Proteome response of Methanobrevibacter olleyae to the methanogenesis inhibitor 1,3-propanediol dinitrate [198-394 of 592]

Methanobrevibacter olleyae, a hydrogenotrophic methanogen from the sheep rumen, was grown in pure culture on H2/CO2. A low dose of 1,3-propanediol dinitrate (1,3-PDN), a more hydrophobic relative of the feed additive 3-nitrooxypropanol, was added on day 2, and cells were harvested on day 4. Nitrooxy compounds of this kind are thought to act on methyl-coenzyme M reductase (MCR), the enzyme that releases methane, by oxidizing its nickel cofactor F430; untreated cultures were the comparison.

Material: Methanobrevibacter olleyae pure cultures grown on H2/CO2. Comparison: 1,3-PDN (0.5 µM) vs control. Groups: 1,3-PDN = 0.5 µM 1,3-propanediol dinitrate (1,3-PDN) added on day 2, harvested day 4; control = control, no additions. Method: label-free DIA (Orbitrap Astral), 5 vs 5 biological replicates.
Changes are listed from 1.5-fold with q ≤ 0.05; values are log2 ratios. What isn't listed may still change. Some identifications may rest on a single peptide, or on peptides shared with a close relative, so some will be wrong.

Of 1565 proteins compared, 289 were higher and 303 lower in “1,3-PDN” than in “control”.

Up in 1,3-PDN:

| Gene name | Name | Log2 fold change | Replicates agreeing | q |
| --- | --- | --- | --- | --- |
| pan | Proteasome-activating nucleotidase | +1.0 | 5/5 | 2e-05 |
| YLM1_1037 | Hydrogenase maturation factor HypE | +1.0 | 5/5 | 0.0002 |
| SAMN02910297_01402 | ATPase | +1.0 | 5/5 | 0.003 |
| YLM1_0299 | LytTr DNA-binding domain-containing protein | +1.0 | 5/5 | 0.02 |
| hisE | Phosphoribosyl-ATP pyrophosphatase | +1.0 | 5/5 | 0.0001 |
| rpl18e | Large ribosomal subunit protein eL18 | +1.0 | 5/5 | 9e-05 |
| YLM1_0996 | tRNA intron endonuclease EndA | +1.0 | 5/5 | 0.0004 |
| argS | Arginine--tRNA ligase | +1.0 | 5/5 | 0.0005 |
| pdxS | Pyridoxal 5'-phosphate synthase subunit PdxS | +1.0 | 5/5 | 2e-05 |
| YLM1_0182 | Peptidyl-tRNA hydrolase | +1.0 | 5/5 | 0.002 |
| SAMN02910297_00396 | Homocitrate synthase AksA | +1.0 | 5/5 | 6e-05 |
| SAMN02910297_01012 | Archaeal ATPase | +1.0 | 5/5 | 0.0004 |
| SAMN02910297_00588 | UDP-N-acetyl-D-mannosamine dehydrogenase | +1.0 | 5/5 | 7e-05 |
| top6A | Type 2 DNA topoisomerase 6 subunit A | +1.0 | 5/5 | 0.0002 |
| SAMN02910297_00034 | Peptidyl-prolyl cis-trans isomerase | +1.0 | 5/5 | 2e-05 |
| apgM | 2,3-bisphosphoglycerate-independent phosphoglycerate mutase | +1.0 | 5/5 | 0.001 |
| SAMN02910297_01286 | Uncharacterized ArCR, COG2043 | +1.0 | 5/5 | 0.001 |
| E7Z75_00235 | DEAD/DEAH box helicase | +1.0 | 5/5 | 0.01 |
| YLM1_0382 | Archaeal ATPase | +1.0 | 5/5 | 0.01 |
| YLM1_0775 | 3-hydroxy-3-methylglutaryl coenzyme A reductase | +1.0 | 5/5 | 4e-05 |
| SAMN02910297_01392 | Thymidylate synthase | +1.0 | 5/5 | 0.0002 |
| pheS | Phenylalanine--tRNA ligase alpha subunit | +1.0 | 5/5 | 5e-05 |
| SAMN02910297_01605 | Uncharacterized protein | +1.0 | 5/5 | 0.007 |
| SAMN02910297_00422 | formate dehydrogenase (coenzyme F420) | +1.0 | 5/5 | 8e-06 |
| YLM1_0490 | Uncharacterized protein | +1.0 | 5/5 | 0.006 |
| SAMN02910297_01095 | HEAT repeat-containing protein | +1.0 | 5/5 | 0.0004 |
| E7Z75_03305 | Methanogenesis marker 14 protein | +1.0 | 5/5 | 0.01 |
| SAMN02910297_00174 | Uncharacterized protein | +0.9 | 5/5 | 0.0007 |
| YLM1_0379 | Archaeal ATPase | +0.9 | 5/5 | 0.008 |
| YLM1_0388 | CRISPR-associated protein CT1132 family | +0.9 | 5/5 | 9e-05 |
| rpl13 | Large ribosomal subunit protein uL13 | +0.9 | 5/5 | 3e-05 |
| rpl4 | Large ribosomal subunit protein uL4 | +0.9 | 5/5 | 0.0001 |
| SAMN02910297_01061 | Hydrogenase expression/formation protein | +0.9 | 5/5 | 0.0002 |
| SAMN02910297_00961 | Biotin synthase | +0.9 | 5/5 | 0.007 |
| SAMN02910297_01644 | ATP:dephospho-CoA triphosphoribosyl transferase CitG | +0.9 | 5/5 | 0.0005 |
| SAMN02910297_01248 | Uncharacterized protein | +0.9 | 5/5 | 0.0002 |
| SAMN02910297_01586 | Uncharacterized protein | +0.9 | 5/5 | 0.0002 |
| YLM1_0883 | Flavodoxin/metallo-beta-lactamase domain-containing protein | +0.9 | 5/5 | 0.0002 |
| SAMN02910297_00565 | Bacterioferritin | +0.9 | 5/5 | 0.0002 |
| E7Z75_06420 | 50S ribosomal protein L14e | +0.9 | 5/5 | 6e-05 |
| hisS | Histidine--tRNA ligase | +0.9 | 5/5 | 0.0001 |
| cbiA | Cobyrinate a,c-diamide synthase | +0.9 | 5/5 | 0.0006 |
| rpl1 | Large ribosomal subunit protein uL1 | +0.9 | 5/5 | 7e-05 |
| prf1 | Peptide chain release factor subunit 1 | +0.9 | 5/5 | 0.0002 |
| hpt | Hypoxanthine/guanine phosphoribosyltransferase | +0.9 | 5/5 | 9e-05 |
| rps9 | Small ribosomal subunit protein uS9 | +0.9 | 5/5 | 0.0005 |
| rpl37e | Large ribosomal subunit protein eL37 | +0.9 | 5/5 | 0.0007 |
| argH | Argininosuccinate lyase | +0.9 | 5/5 | 0.003 |
| SAMN02910297_01063 | Uncharacterized protein | +0.9 | 5/5 | 0.01 |
| SAMN02910297_00908 | D-3-phosphoglycerate dehydrogenase | +0.9 | 5/5 | 3e-05 |
| SAMN02910297_00149 | Nicotianamine synthase protein | +0.9 | 5/5 | 0.001 |
| SAMN02910297_01783 | CRISPR system Cms endoribonuclease Csm3 | +0.9 | 5/5 | 0.0005 |
| SAMN02910297_01141 | GNAT family acetyltransferase | +0.9 | 5/5 | 0.003 |
| gatB | Aspartyl/glutamyl-tRNA(Asn/Gln) amidotransferase subunit B | +0.9 | 5/5 | 0.0002 |
| E7Z75_02040 | Ldh family oxidoreductase | +0.9 | 5/5 | 0.0006 |
| SAMN02910297_01162 | Cell division ATPase MinD | +0.9 | 4/4 | 0.002 |
| SAMN02910297_00635 | glycine--tRNA ligase | +0.9 | 5/5 | 6e-05 |
| SAMN02910297_00664 | N-carbamoyl-D-amino acid amidohydrolase AguB | +0.9 | 5/5 | 0.02 |
| YLM1_1235 | UPF0288 protein YLM1_1235 | +0.9 | 5/5 | 0.0004 |
| SAMN02910297_00723 | DUF356 domain-containing protein | +0.9 | 5/5 | 0.0002 |
| aroB' | 3-dehydroquinate synthase | +0.9 | 5/5 | 0.01 |
| SAMN02910297_00467 | O-acetylhomoserine (Thiol)-lyase | +0.9 | 5/5 | 0.001 |
| mat | S-adenosylmethionine synthase | +0.8 | 5/5 | 0.001 |
| SAMN02910297_01185 | Nucleotide-binding universal stress protein, UspA family | +0.8 | 5/5 | 0.0001 |
| SAMN02910297_00745 | 2-oxoisovalerate ferredoxin oxidoreductase delta subunit | +0.8 | 5/5 | 0.0009 |
| ftsY | Signal recognition particle receptor FtsY | +0.8 | 5/5 | 3e-05 |
| SAMN02910297_01008 | DUF2193 domain-containing protein | +0.8 | 5/5 | 7e-05 |
| SAMN02910297_01492 | Coenzyme F420 hydrogenase subunit beta | +0.8 | 5/5 | 8e-05 |
| SAMN02910297_01058 | GGGtGRT protein | +0.8 | 5/5 | 0.0003 |
| YLM1_0023 | Adhesin-like protein | +0.8 | 5/5 | 0.0004 |
| rpl6 | Large ribosomal subunit protein uL6 | +0.8 | 5/5 | 6e-05 |
| SAMN02910297_00401 | S-inosyl-L-homocysteine hydrolase | +0.8 | 5/5 | 0.0007 |
| YLM1_0722 | Asp-tRNA(Asn)/Glu-tRNA(Gln) amidotransferase subunit C GatC | +0.8 | 5/5 | 0.002 |
| alaS | Alanine--tRNA ligase | +0.8 | 5/5 | 0.0003 |
| SAMN02910297_00169 | Sporulation protein YlmC, PRC-barrel domain family | +0.8 | 5/5 | 0.0002 |
| ade | Adenine deaminase | +0.8 | 5/5 | 0.003 |
| rps2 | Small ribosomal subunit protein uS2 | +0.8 | 5/5 | 0.0003 |
| YLM1_0877 | Methanogeneis marker protein 16 | +0.8 | 5/5 | 0.001 |
| rpl22 | Large ribosomal subunit protein uL22 | +0.8 | 5/5 | 0.0001 |
| SAMN02910297_00998 | Damage-control phosphatase ARMT1-like metal-binding domain-containing protein | +0.8 | 4/5 | 0.04 |
| YLM1_1684 | Uncharacterized protein | +0.8 | 5/5 | 0.0005 |
| eif2a | Translation initiation factor 2 subunit alpha | +0.8 | 5/5 | 6e-05 |
| SAMN02910297_00177 | Polymorphic outer membrane protein repeat-containing protein | +0.8 | 5/5 | 0.007 |
| rps17e | Small ribosomal subunit protein eS17 | +0.8 | 5/5 | 0.0006 |
| rpl7ae | Large ribosomal subunit protein eL8 | +0.8 | 5/5 | 0.0001 |
| YLM1_1183 | Peptidase U62 family | +0.8 | 5/5 | 0.001 |
| SAMN02910297_01013 | Rubrerythrin | +0.8 | 5/5 | 0.0002 |
| YLM1_1310 | Endonuclease IV | +0.8 | 4/5 | 0.05 |
| rnj | Ribonuclease J | +0.8 | 5/5 | 0.0003 |
| coaD | Phosphopantetheine adenylyltransferase | +0.8 | 5/5 | 0.0007 |
| eif1a | Translation initiation factor 1A | +0.8 | 5/5 | 0.001 |
| SAMN02910297_00156 | Methanogeneis marker protein 17 | +0.8 | 5/5 | 9e-05 |
| SAMN02910297_00237 | precorrin-2 dehydrogenase | +0.8 | 5/5 | 0.0006 |
| SAMN02910297_00215 | 2-oxoglutarate ferredoxin oxidoreductase subunit gamma | +0.8 | 5/5 | 0.0003 |
| dphB | Diphthine synthase | +0.8 | 5/5 | 0.006 |
| SAMN02910297_00415 | Formylmethanofuran dehydrogenase, subunit D | +0.8 | 5/5 | 6e-05 |
| argJ | Glutamate N-acetyltransferase | +0.8 | 5/5 | 0.007 |
| YLM1_1467 | Potassium uptake protein TrkA family | +0.8 | 5/5 | 0.004 |

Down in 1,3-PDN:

| Gene | Name | Log2 fold change | Replicates agreeing | q |
| --- | --- | --- | --- | --- |
| YLM1_1430 | Uncharacterized protein | -1.2 | 5/5 | 0.0004 |
| hjc | Crossover junction endodeoxyribonuclease Hjc | -1.2 | 5/5 | 0.004 |
| SAMN02910297_00787 | Methyltransferase domain-containing protein | -1.2 | 5/5 | 0.0007 |
| SAMN02910297_01410 | Signal peptidase, endoplasmic reticulum-type | -1.2 | 5/5 | 0.0004 |
| ubiX | Flavin prenyltransferase UbiX | -1.2 | 5/5 | 1e-05 |
| YLM1_0763 | ATPase | -1.2 | 5/5 | 2e-05 |
| SAMN02910297_00707 | Peptidase U32 family | -1.2 | 4/4 | 0.004 |
| SAMN02910297_01071 | Cu+-exporting ATPase | -1.2 | 5/5 | 0.0002 |
| SAMN02910297_01499 | Adhesin-like protein | -1.2 | 5/5 | 5e-05 |
| YLM1_0162 | Adhesin-like protein | -1.2 | 5/5 | 4e-05 |
| YLM1_1036 | RDD domain-containing protein | -1.2 | 5/5 | 0.0003 |
| SAMN02910297_00551 | 8-oxo-dGTP diphosphatase | -1.2 | 5/5 | 0.0008 |
| SAMN02910297_01267 | Protein SAMN02910297_01267 | -1.2 | 5/5 | 0.0002 |
| SAMN02910297_01763 | peptidylprolyl isomerase | -1.2 | 5/5 | 6e-05 |
| pyrD | Dihydroorotate dehydrogenase | -1.2 | 5/5 | 7e-05 |
| YLM1_1822 | Copper ion binding protein | -1.2 | 5/5 | 0.0004 |
| YLM1_0964 | DUF1848 domain-containing protein | -1.2 | 4/4 | 0.005 |
| SAMN02910297_01133 | Cobalamin biosynthesis protein CbiX | -1.2 | 5/5 | 0.0003 |
| SAMN02910297_00741 | NTP pyrophosphatase, house-cleaning of non-canonical NTPs | -1.2 | 5/5 | 0.001 |
| SAMN02910297_00070 | cysteine-S-conjugate beta-lyase | -1.1 | 5/5 | 0.0004 |
| YLM1_0383 | SseB protein N-terminal domain-containing protein | -1.1 | 5/5 | 4e-05 |
| YLM1_1028 | DUF4013 domain-containing protein | -1.1 | 5/5 | 6e-05 |
| SAMN02910297_00360 | Protein archease | -1.1 | 4/4 | 0.008 |
| SAMN02910297_01226 | Energy-converting hydrogenase A subunit O | -1.1 | 5/5 | 0.0008 |
| E7Z75_07275 | Pyruvate synthase subunit beta | -1.1 | 5/5 | 0.002 |
| SAMN02910297_01538 | Flavodoxin | -1.1 | 5/5 | 0.0005 |
| SAMN02910297_01138 | CDP-glycerol glycerophosphotransferase | -1.1 | 2/2 | 0.04 |
| SAMN02910297_01665 | Uncharacterized protein | -1.1 | 5/5 | 0.0001 |
| SAMN02910297_01496 | Uncharacterized protein | -1.1 | 5/5 | 0.0004 |
| SAMN02910297_01736 | Pyrroline-5-carboxylate reductase | -1.1 | 5/5 | 0.0002 |
| SAMN02910297_00141 | ArsR family transcriptional regulator | -1.1 | 5/5 | 0.0003 |
| E7Z75_05730 | ABC transporter substrate-binding protein | -1.1 | 5/5 | 0.001 |
| YLM1_1690 | Ribonuclease | -1.0 | 5/5 | 0.0002 |
| SAMN02910297_01140 | Glycosyl transferase GT2 family | -1.0 | 5/5 | 0.002 |
| SAMN02910297_01107 | Uncharacterized protein | -1.0 | 5/5 | 0.001 |
| SAMN02910297_00220 | LPXTG-site transpeptidase (Sortase) family protein | -1.0 | 5/5 | 0.0005 |
| YLM1_0998 | Adhesin-like protein with transglutaminase domain protein | -1.0 | 5/5 | 0.0002 |
| SAMN02910297_00115 | Energy-converting hydrogenase B subunit O | -1.0 | 5/5 | 0.002 |
| SAMN02910297_00514 | Uncharacterized protein | -1.0 | 5/5 | 3e-05 |
| SAMN02910297_01081 | DNA-binding transcriptional regulator, MarR family | -1.0 | 4/4 | 0.03 |
| SAMN02910297_00511 | Uncharacterized protein | -1.0 | 5/5 | 0.0002 |
| cofH | 5-amino-6-(D-ribitylamino)uracil--L-tyrosine 4-hydroxyphenyl transferase | -1.0 | 5/5 | 0.004 |
| SAMN02910297_00033 | B box-type domain-containing protein | -1.0 | 5/5 | 0.0005 |
| YLM1_1795 | Magnesium chelatase subunit | -1.0 | 5/5 | 0.0002 |
| E7Z75_07125 | Hydrolase TatD | -1.0 | 5/5 | 0.02 |
| E7Z75_03420 | Uncharacterized protein | -1.0 | 5/5 | 0.002 |
| gpsA | Glycerol-3-phosphate dehydrogenase [NAD(P)+] | -1.0 | 5/5 | 0.001 |
| SAMN02910297_01181 | Transcriptional regulator | -1.0 | 5/5 | 0.001 |
| SAMN02910297_01225 | Energy-converting hydrogenase A subunit P | -1.0 | 5/5 | 0.0002 |
| YLM1_1347 | Iron ABC transporter substrate-binding protein | -1.0 | 5/5 | 0.0006 |
| YLM1_0495 | SAM-dependent methyltransferase | -1.0 | 5/5 | 0.0008 |
| SAMN02910297_00088 | Putative zinc ribbon domain-containing protein | -1.0 | 5/5 | 9e-05 |
| E7Z75_00780 | Glutamate dehydrogenase | -1.0 | 5/5 | 0.04 |
| E7Z75_02880 | Uncharacterized protein | -1.0 | 5/5 | 0.005 |
| SAMN02910297_00264 | N-acetyl-alpha-D-glucosaminyl L-malate synthase BshA | -1.0 | 4/4 | 0.02 |
| SAMN02910297_00895 | Nitroreductase | -1.0 | 5/5 | 0.0002 |
| SAMN02910297_00987 | Pyruvate ferredoxin oxidoreductase beta subunit | -1.0 | 5/5 | 6e-05 |
| SAMN02910297_01037 | Digeranylgeranylglycerophospholipid reductase | -1.0 | 5/5 | 0.01 |
| SAMN02910297_00550 | Uncharacterized protein | -1.0 | 5/5 | 0.004 |
| map | Methionine aminopeptidase | -0.9 | 5/5 | 0.004 |
| SAMN02910297_00708 | 4Fe-4S iron sulfur cluster binding protein NifH/frxC family | -0.9 | 5/5 | 0.0006 |
| YLM1_1091 | Peptide/nickel ABC transporter substrate-binding protein | -0.9 | 5/5 | 0.0006 |
| SAMN02910297_00594 | Glycosyl transferase GT2 family | -0.9 | 4/4 | 0.008 |
| YLM1_0210 | Uncharacterized protein | -0.9 | 5/5 | 0.002 |
| SAMN02910297_00321 | FMN-binding protein | -0.9 | 5/5 | 0.0003 |
| SAMN02910297_00142 | Uncharacterized protein | -0.9 | 5/5 | 0.004 |
| uppS | Tritrans,polycis-undecaprenyl-diphosphate synthase (geranylgeranyl-diphosphate specific) | -0.9 | 5/5 | 0.003 |
| SAMN02910297_01594 | Adhesin-like protein | -0.9 | 5/5 | 0.0002 |
| SAMN02910297_01673 | 8-oxo-dGTP diphosphatase | -0.9 | 5/5 | 6e-05 |
| SAMN02910297_00288 | Oligosaccharide repeat unit polymerase | -0.9 | 5/5 | 0.005 |
| SAMN02910297_00411 | Uncharacterized protein | -0.9 | 5/5 | 0.005 |
| YLM1_0638 | Adhesin-like protein | -0.9 | 5/5 | 0.007 |
| pyrB | Aspartate carbamoyltransferase | -0.9 | 5/5 | 0.0003 |
| YLM1_0432 | Pyridoxal phosphate enzyme | -0.9 | 5/5 | 0.0007 |
| SAMN02910297_01278 | Agmatinase | -0.9 | 5/5 | 0.0005 |
| SAMN02910297_01243 | KEOPS complex subunit Cgi121 | -0.9 | 5/5 | 0.001 |
| SAMN02910297_00119 | Energy-converting hydrogenase B subunit K | -0.9 | 5/5 | 0.0008 |
| aroE | Shikimate dehydrogenase (NADP(+)) | -0.9 | 5/5 | 0.02 |
| SAMN02910297_01481 | SseB protein N-terminal domain-containing protein | -0.9 | 5/5 | 0.008 |
| mcrB | Methyl-coenzyme M reductase subunit beta | -0.9 | 5/5 | 0.003 |
| YLM1_1507 | Uncharacterized protein | -0.9 | 5/5 | 0.0002 |
| SAMN02910297_01371 | Putative methylase | -0.9 | 5/5 | 0.01 |
| secD | Protein-export membrane protein SecD | -0.9 | 5/5 | 0.006 |
| mtrG | Tetrahydromethanopterin S-methyltransferase subunit G | -0.9 | 5/5 | 0.002 |
| SAMN02910297_01393 | Restriction endonuclease | -0.9 | 5/5 | 0.0007 |
| bioW | 6-carboxyhexanoate--CoA ligase | -0.9 | 5/5 | 0.001 |
| mutS2 | DNA-binding protein MutS2 | -0.9 | 5/5 | 0.008 |
| SAMN02910297_01497 | Uncharacterized protein | -0.9 | 5/5 | 0.004 |
| SAMN02910297_00907 | UPF0145 protein SAMN02910297_00907 | -0.9 | 5/5 | 0.0001 |
| SAMN02910297_00525 | Uncharacterized protein | -0.8 | 5/5 | 0.008 |
| SAMN02910297_01269 | HSP20 family protein | -0.8 | 5/5 | 0.0002 |
| SAMN02910297_00947 | Deoxyhypusine synthase | -0.8 | 5/5 | 0.0001 |
| SAMN02910297_00957 | Phospho-N-acetylmuramoyl-pentapeptide-transferase | -0.8 | 5/5 | 0.007 |
| SAMN02910297_00915 | tRNA binding domain-containing protein | -0.8 | 5/5 | 0.003 |
| SAMN02910297_00372 | Uncharacterized protein | -0.8 | 5/5 | 0.0008 |
| SAMN02910297_01638 | Lipoprotein | -0.8 | 5/5 | 0.003 |
| SAMN02910297_01310 | Uncharacterized protein | -0.8 | 5/5 | 7e-05 |
| YLM1_0259 | SPFH domain/Band 7 family protein | -0.8 | 5/5 | 0.0003 |
| mtrF | Tetrahydromethanopterin S-methyltransferase subunit F | -0.8 | 5/5 | 0.001 |